**Schizosaccharomyces pombe Heavy metal tolerance protein (hmt1)**

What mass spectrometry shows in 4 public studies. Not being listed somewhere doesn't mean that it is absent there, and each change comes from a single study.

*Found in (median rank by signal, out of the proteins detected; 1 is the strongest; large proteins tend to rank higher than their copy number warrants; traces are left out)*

- cultured cells [no. 910 of 3000 (2 studies, 860 to 970)]

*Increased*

- Schizosaccharomyces pombe whole-cell lysates; phosphate-free medium for 8 h vs before starvation: 1.4-fold
- Schizosaccharomyces pombe whole-cell lysates; phosphate-free medium for 12 h vs before starvation: 1.4-fold
- Schizosaccharomyces pombe whole-cell lysates; phosphate-free medium for 24 h vs before starvation: 1.7-fold
- culture medium of Schizosaccharomyces pombe cells grown in defined synthetic medium for 12 h; phosphate starvation for 12 h vs phosphate-replete medium: 2.1-fold (n=3)